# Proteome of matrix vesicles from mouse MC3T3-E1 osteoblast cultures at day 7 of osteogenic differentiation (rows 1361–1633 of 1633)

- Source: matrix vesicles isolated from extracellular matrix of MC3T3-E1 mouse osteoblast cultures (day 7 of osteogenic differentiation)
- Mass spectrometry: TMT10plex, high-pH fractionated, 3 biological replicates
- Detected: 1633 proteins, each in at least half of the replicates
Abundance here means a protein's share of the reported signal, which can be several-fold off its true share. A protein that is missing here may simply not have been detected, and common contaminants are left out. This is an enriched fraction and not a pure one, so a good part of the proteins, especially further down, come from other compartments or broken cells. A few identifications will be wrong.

rank	gene_name	accession	amount (ppm)	annotated_in
1361	Pald1	P70261	18	cytoplasm and cytosol
1362	Eef1b	O70251	18	
1363	Rasa2	P58069	18	cell membrane
1364	Mlec	Q6ZQI3	18	endoplasmic reticulum
1365	Acvr1	P37172	18	membrane
1366	Dipk1a	Q9D6I7	18	endoplasmic reticulum
1367	Rtcb	Q99LF4	18	nucleus and cytoplasm
1368	Prune1	Q8BIW1	18	cytoplasm and nucleus
1369	Camk1	Q91YS8	18	cytoplasm and nucleus
1370	St13	Q99L47	18	cytoplasm
1371	Ccn2	P29268	18	secreted and extracellular space
1372	Snapin	Q9Z266	17	membrane and cytoplasm
1373	C3	P01027	17	secreted and cell surface
1374	Acp3	Q8CE08	17	secreted and cell membrane
1375	Dnaja1	P63037	17	membrane and cytoplasm
1376	Ccn5	Q9Z0G4	17	secreted
1377	Tmed1	Q3V009	17	cell membrane and endoplasmic reticulum
1378	Irgm1	Q60766	17	Golgi and cell membrane
1379	Slc7a2	P18581	17	cell membrane
1380	Stambp	Q9CQ26	17	nucleus and membrane
1381	Washc4	Q3UMB9	17	early endosome
1382	Usp47	Q8BY87	17	cytoplasm
1383	Snx8	Q8CFD4	17	early endosome membrane
1384	Rabggta	Q9JHK4	17	
1385	Ptpn9	O35239	16	cytoplasm
1386	Polr2c	P97760	16	nucleus
1387	Mroh1	E0CZ22	16	lysosome
1388	Ago3	Q8CJF9	16	cytoplasm and p-body
1389	Blvrb	Q923D2	16	cytoplasm
1390	Bag3	Q9JLV1	16	nucleus and cytoplasm
1391	Cryz	P47199	16	cytoplasm
1392	Mcc	E9PWI3	16	
1393	Anapc5	Q8BTZ4	16	nucleus and cytoplasm
1394	Pld3	O35405	16	endoplasmic reticulum and lysosome
1395	Pof1b	Q8K4L4	16	cell junction and tight junction
1396	Pgrmc1	O55022	16	microsome membrane and endoplasmic reticulum
1397	Mat2a	Q3THS6	16	
1398	Ugdh	O70475	16	
1399	Cnot1	Q6ZQ08	16	cytoplasm and p-body
1400	Steap2	Q8BWB6	16	cell membrane and endosome membrane
1401	Mink1	Q9JM52	15	cytoplasm and postsynaptic density
1402	Slit3	Q9WVB4	15	secreted
1403	Erlin2	Q8BFZ9	15	endoplasmic reticulum
1404	Rab33b	O35963	15	Golgi and preautophagosomal structure membrane
1405	Sbds	P70122	15	cytoplasm and nucleus
1406	Adh7	Q64437	15	cytoplasm
1407	Kdsr	Q6GV12	15	endoplasmic reticulum
1408	Edc4	Q3UJB9	15	cytoplasm and p-body
1409	Lix1l	Q8BQ89	15	
1410	Inf2	Q0GNC1	15	cytoplasm and perinuclear region
1411	Cdh11	P55288	15	cell membrane
1412	Rab11fip5	Q8R361	15	cytoplasm and recycling endosome membrane
1413	Akap12	Q9WTQ5	15	cytoplasm and cytoskeleton
1414	Tmed4	Q8R1V4	15	endoplasmic reticulum
1415	Myo9b	Q9QY06	15	cytoplasm and cell cortex
1416	Snx27	Q3UHD6	15	early endosome membrane and cytoplasm
1417	Mprip	P97434	15	cytoplasm and cytoskeleton
1418	Atp6v1d	P57746	15	membrane and cytoplasmic vesicle
1419	Mras	O08989	15	cell membrane
1420	F3	P20352	15	membrane
1421	FAM120A	Q6A0A9	15	cytoplasm and cell membrane
1422	Abca8b	Q8K440	15	cell membrane and basolateral cell membrane
1423	Eif2ak2	Q03963	15	cytoplasm and nucleus
1424	Agl	F8VPN4	14	
1425	Tmed5	Q9CXE7	14	endoplasmic reticulum and Golgi
1426	Cops7a	Q9CZ04	14	cytoplasm and nucleus
1427	Samhd1	Q60710	14	nucleus and chromosome
1428	Cyp51a1	Q8K0C4	14	endoplasmic reticulum and microsome membrane
1429	Dctn1	O08788	14	cytoplasm and cytoskeleton
1430	Lrsam1	Q80ZI6	14	cytoplasm
1431	Slc25a5	P51881	14	mitochondrion and membrane
1432	Uqcrh	P99028	14	mitochondrion
1433	Rassf2	Q8BMS9	14	nucleus and cytoplasm
1434	Pter	Q60866	14	cytoplasm and cytosol
1435	Exoc3	Q6KAR6	14	cytoplasm and perinuclear region
1436	Aco1	P28271	14	cytoplasm and cytosol
1437	Tm9sf1	Q9DBU0	14	lysosome and cytoplasmic vesicle
1438	Gbp2	Q9Z0E6	13	cytoplasmic vesicle membrane and Golgi
1439	Nt5dc2	A0A2I3BR81	13	
1440	Tubb2a	Q7TMM9	13	cytoplasm and cytoskeleton
1441	Uqcrc1	Q9CZ13	13	mitochondrion
1442	Nfia	Q02780	13	nucleus
1443	Dpep1	P31428	13	apical cell membrane and cell projection
1444	Cyc1	Q9D0M3	13	mitochondrion
1445	Tmx3	Q8BXZ1	13	endoplasmic reticulum
1446	Tubal3	Q3UX10	13	cytoplasm and cytoskeleton
1447	Dipk1b	Q99ML4	13	endoplasmic reticulum
1448	Acadsb	Q9DBL1	13	mitochondrion
1449	Gna13	P27601	13	membrane and melanosome
1450	Sec63	Q8VHE0	13	endoplasmic reticulum
1451	Strap	Q9Z1Z2	13	cytoplasm and nucleus
1452	Aldh3a1	P47739	13	cytoplasm
1453	Nrp2	O35375	13	membrane
1454	Fbxo6	Q9QZN4	13	cytoplasm
1455	Usp5	P56399	12	cytoplasm and stress granule
1456	Sod1	P08228	12	cytoplasm and nucleus
1457	Acat2	Q8CAY6	12	cytoplasm and cytosol
1458	Ago2	Q8CJG0	12	cytoplasm and p-body
1459	Hycc1	Q6P9N1	12	cytoplasm and cytosol
1460	Cul4b	A2A432	12	cytoplasm and nucleus
1461	Rpp30	O88796	12	nucleus and nucleolus
1462	Aprt	P08030	12	cytoplasm
1463	Copg2	Q9QXK3	12	cytoplasm and cytosol
1464	Bdh2	Q8JZV9	12	cytoplasm
1465	Pde8a	O88502	12	
1466	Gmppa	Q922H4	12	cytoplasm
1467	Pdcd5	P56812	12	
1468	Gsta4	P24472	12	cytoplasm
1469	Cd151	O35566	11	cell membrane
1470	Caprin1	Q60865	11	cytoplasm and cytoplasmic ribonucleoprotein granule
1471	Cyp2f2	P33267	11	endoplasmic reticulum and microsome membrane
1472	Ncam1	P13595	11	cell membrane
1473	Nap1l4	Q78ZA7	11	nucleus and cytoplasm
1474	Mix23	Q8R3Q6	11	
1475	Ilf2	Q9CXY6	11	nucleus and nucleolus
1476	Nt5c3b	Q3UFY7	11	cytoplasm
1477	Metap1	Q8BP48	11	cytoplasm
1478	Gnptab	Q69ZN6	11	Golgi
1479	Rbpj	P31266	11	nucleus and cytoplasm
1480	Stx2	Q00262	11	membrane
1481	Tbc1d10a	P58802	11	cell projection and microvillus
1482	Srpk1	O70551	11	cytoplasm and nucleus
1483	Clec2d	Q91V08	11	cell membrane
1484	Gabarap	Q9DCD6	11	cytoplasmic vesicle and autophagosome membrane
1485	Col3a1	P08121	11	secreted and extracellular space
1486	Ikbip	Q9DBZ1	11	endoplasmic reticulum
1487	Lclat1	Q3UN02	10	endoplasmic reticulum
1488	Rab1b	Q9D1G1	10	cytoplasm and membrane
1489	Tbc1d9b	Q5SVR0	10	membrane
1490	Mccc1	Q99MR8	10	mitochondrion
1491	Pycr3	Q9DCC4	10	cytoplasm
1492	Prpsap2	Q8R574	10	
1493	Plekha2	Q9ERS5	10	cytoplasm and cell membrane
1494	Gm49394	A0A2I3BPR3	10	
1495	Ptprs	B0V2N1	10	cell membrane and cell projection
1496	Lifr	P42703	9.9	cell membrane and secreted
1497	Mob1b	Q8BPB0	9.9	cytoplasm and nucleus
1498	Acad9	Q8JZN5	9.8	mitochondrion
1499	Osmr	O70458	9.8	membrane
1500	Arrdc1	Q99KN1	9.8	cell membrane
1501	Brcc3	P46737	9.7	nucleus and cytoplasm
1502	Gnaq	P21279	9.6	cell membrane and Golgi
1503	Maged2	Q9ER67	9.6	
1504	Stmn1	P54227	9.5	cytoplasm and cytoskeleton
1505	Akr1c14	Q91WT7	9.5	
1506	Cbx3	P23198	9.5	nucleus
1507	Glt8d1	Q6NSU3	9.4	membrane
1508	Slc49a4	Q8BFQ6	9.2	lysosome
1509	Eftud2	O08810	9.2	nucleus
1510	Igfbp4	P47879	9.2	secreted
1511	Tradd	Q3U0V2	9.2	nucleus and cytoplasm
1512	Tom1l2	Q5SRX1	9.1	
1513	Hars2	Q99KK9	9.1	mitochondrion
1514	Mrps17	Q9CQE3	9.1	mitochondrion
1515	Pacs1	Q8K212	9	Golgi
1516	Kirrel1	Q80W68	9	cell membrane
1517	Gorasp2	Q99JX3	8.9	Golgi and endoplasmic reticulum
1518	Znf638	Q61464	8.8	nucleus
1519	Pip4k2c	Q91XU3	8.8	endoplasmic reticulum and cytoplasm
1520	Lrp6	O88572	8.7	cell membrane and endoplasmic reticulum
1521	Slc38a7	Q8BWH0	8.6	lysosome and cell projection
1522	Ogt	Q8CGY8	8.5	cytoplasm and nucleus
1523	Cc2d1b	Q8BRN9	8.4	nucleus
1524	S100a14	Q9D2Q8	8.4	cytoplasm
1525	Snrpd3	P62320	8.4	cytoplasm and cytosol
1526	Fkbp1a	P26883	8.3	cytoplasm and cytosol
1527	Pdxk	Q8K183	8.3	cytoplasm and cytosol
1528	Hspa1b	P17879	8.3	cytoplasm and cytoskeleton
1529	Hip1	Q8VD75	8.2	cytoplasm and nucleus
1530	Uchl3	Q9JKB1	8.2	cytoplasm
1531	Dhcr24	Q8VCH6	8.2	endoplasmic reticulum and Golgi
1532	Dpm1	O70152	8.1	endoplasmic reticulum
1533	Smarca2	Q6DIC0	8.1	nucleus
1534	Nhs	B1AV60	8	
1535	Cpd	O89001	7.9	cell membrane
1536	Ifit1	Q64282	7.8	cytoplasm
1537	Tmem33	Q9CR67	7.8	endoplasmic reticulum and melanosome
1538	Myh11	O08638	7.8	melanosome and cytoplasm
1539	Prdx3	P20108	7.7	mitochondrion and cytoplasm
1540	Adamts16	Q69Z28	7.6	secreted and extracellular space
1541	Naxe	Q8K4Z3	7.6	mitochondrion and secreted
1542	Oat	P29758	7.5	mitochondrion
1543	Sdf4	Q61112	7.5	Golgi
1544	Oxsr1	Q6P9R2	7.4	cytoplasm
1545	Ahcyl2	Q68FL4	7.4	cytoplasm and microsome
1546	Man1a2	P39098	7.3	Golgi
1547	Tnxb	A0A5F8MPH8	7.2	
1548	Opa1	P58281	7.2	mitochondrion
1549	Ago1	Q8CJG1	7.2	cytoplasm and p-body
1550	Slc9a1	Q61165	7.1	cell membrane and basolateral cell membrane
1551	P2ry10b	Q8BY68	7.1	
1552	Abcb1b	P06795	7.1	cell membrane and apical cell membrane
1553	Camk2g	Q923T9	7	sarcoplasmic reticulum membrane
1554	Mtmr3	Q8K296	6.9	cytoplasm and cytosol
1555	Rpia	P47968	6.9	
1556	Map3k4	O08648	6.9	cytoplasm and perinuclear region
1557	Mgat1	P27808	6.8	Golgi and cytoplasm
1558	Vps13a	Q5H8C4	6.7	mitochondrion and endoplasmic reticulum
1559	Gnb4	P29387	6.7	
1560	Gsk3a	Q2NL51	6.6	
1561	Fkbp7	O54998	6.6	endoplasmic reticulum
1562	Ctps2	P70303	6.5	
1563	Dnm2	P39054	6.5	cytoplasm and cytoskeleton
1564	Nceh1	Q8BLF1	6.5	cell membrane and microsome
1565	Pkn1	P70268	6.4	cytoplasm and nucleus
1566	Plpbp	Q9Z2Y8	6.3	
1567	Tinagl1	Q99JR5	6.3	secreted
1568	Myo10	F8VQB6	6.3	cytoplasm and cytosol
1569	Tsr1	Q5SWD9	6.2	nucleus and nucleolus
1570	Igf2	P09535	6.2	secreted
1571	Rab43	Q8CG50	6.2	cytoplasmic vesicle and phagosome
1572	Pappa	Q8R4K8	6.2	secreted
1573	Csnk1g2	Q8BVP5	6.1	cytoplasm and cell cortex
1574	Rab6a	P35279	6.1	Golgi and cytoplasmic vesicle
1575	Gna12	P27600	6.1	cell membrane and lateral cell membrane
1576	Kcnab2	P62482	6	cytoplasm and membrane
1577	Smad3	Q8BUN5	6	cytoplasm and nucleus
1578	Grem2	O88273	6	secreted
1579	Ppic	P30412	5.9	cytoplasm
1580	Wls	Q6DID7	5.9	Golgi and cytoplasmic vesicle membrane
1581	Rpp40	Q8R1F9	5.8	nucleus and nucleolus
1582	Galnt7	Q80VA0	5.6	Golgi
1583	Pepd	Q11136	5.6	
1584	Ywhab	Q9CQV8	5.5	cytoplasm and melanosome
1585	Sec11a	Q9R0P6	5.4	endoplasmic reticulum
1586	Plaa	P27612	5.4	nucleus and cytoplasm
1587	Cxcl12	P40224	5.4	secreted
1588	Qsox1	Q8BND5	5.4	Golgi and secreted
1589	Pds5b	Q4VA53	5.4	nucleus
1590	Mrps21	P58059	5.3	mitochondrion
1591	Scrib	Q80U72	5.3	cell membrane and cell junction
1592	Ttll12	Q3UDE2	5.2	cytoplasm and midbody
1593	Tln2	Q71LX4	5.1	cytoplasm and cell junction
1594	Xxylt1	Q3U4G3	5	endoplasmic reticulum
1595	Actg1	P63260	4.9	cytoplasm and cytoskeleton
1596	Mrps26	Q80ZS3	4.9	mitochondrion
1597	Lrpap1	P55302	4.9	rough endoplasmic reticulum lumen and endoplasmic reticulum
1598	Ttyh2	Q3TH73	4.8	cell membrane
1599	Nxn	P97346	4.7	cytoplasm and cytosol
1600	Prkaa1	Q5EG47	4.7	cytoplasm and nucleus
1601	Alpl	P09242	4.7	cell membrane and extracellular vesicle membrane
1602	Ssr4	Q62186	4.7	endoplasmic reticulum
1603	Adpgk	Q8VDL4	4.6	secreted
1604	Ccm2	Q8K2Y9	4.6	cytoplasm
1605	Usp24	B1AY13	4.5	
1606	Rab22a	P35285	4.5	endosome membrane and cell membrane
1607	Sphk1	Q8CI15	4.3	cytoplasm and endosome membrane
1608	Xpnpep2	B1AVD1	4.2	cell membrane
1609	Vapb	Q9QY76	4.1	endoplasmic reticulum
1610	Enpp3	Q6DYE8	4.1	cell membrane and apical cell membrane
1611	Snrpb	P27048	4	cytoplasm and cytosol
1612	Prkd3	Q8K1Y2	3.9	cytoplasm and membrane
1613	Mapre2	Q8R001	3.8	cytoplasm and cytoskeleton
1614	Prdx4	O08807	3.8	cytoplasm and endoplasmic reticulum
1615	Atg9a	Q68FE2	3.8	preautophagosomal structure membrane and cytoplasmic vesicle
1616	Ehd3	Q9QXY6	3.7	recycling endosome membrane and cell membrane
1617	Pard3	Q99NH2	3.7	cytoplasm and endomembrane system
1618	Tmtc3	Q8BRH0	3.6	membrane and endoplasmic reticulum
1619	Smpd2	O70572	3.5	cell membrane
1620	Psen1	P49769	3.5	endoplasmic reticulum and Golgi
1621	Rap2a	Q80ZJ1	3.4	midbody and cell projection
1622	Cgas	Q8C6L5	3.4	nucleus and chromosome
1623	Bop1	P97452	3.4	nucleus and nucleolus
1624	Tmem106b	Q80X71	3.4	late endosome membrane and lysosome
1625	Bri3bp	Q8BXV2	3.4	mitochondrion
1626	Pdia6	Q922R8	3.1	endoplasmic reticulum and cell membrane
1627	Aida	Q8C4Q6	3	
1628	Rps6ka3	P18654	2.9	nucleus and cytoplasm
1629	Polr3a	B2RXC6	2.9	
1630	Csgalnact1	Q8BJQ9	2.8	Golgi
1631	Map1lc3a	Q91VR7	2.8	endomembrane system and cytoplasmic vesicle
1632	Gpnmb	Q99P91	2.2	cell membrane and melanosome membrane
1633	Wfs1	P56695	1.4	endoplasmic reticulum and cytoplasmic vesicle